## Small molecules identified in omelet or scrambled egg made with butter

An omelet or scrambled egg from chicken eggs cooked in butter was extracted with ethanol and profiled by reverse-phase LC-MS/MS in positive ion mode. Compounds were named by matching fragment spectra against libraries, so only a limited set of well-known molecules is reported.

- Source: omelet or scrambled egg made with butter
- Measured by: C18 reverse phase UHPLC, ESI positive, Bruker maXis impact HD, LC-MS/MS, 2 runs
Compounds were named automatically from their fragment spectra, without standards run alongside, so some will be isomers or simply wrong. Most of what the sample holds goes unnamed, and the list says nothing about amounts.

Piperine: found in 2 of 2 runs; Tryptophan: found in 2 of 2 runs; Tyrosine: found in 2 of 2 runs; Lumichrome: found in 1 of 2 runs; Phenylalanine: found in 1 of 2 runs; Piperanine: found in 1 of 2 runs; Piperolein B: found in 1 of 2 runs; Piperylin: found in 1 of 2 runs; Riboflavin: found in 1 of 2 runs.

Several pepper alkaloids (piperine, piperanine, piperylin, piperolein B) indicate the dish was seasoned with black pepper. Riboflavin and its photodegradation product lumichrome are consistent with egg, which is a rich source of the vitamin.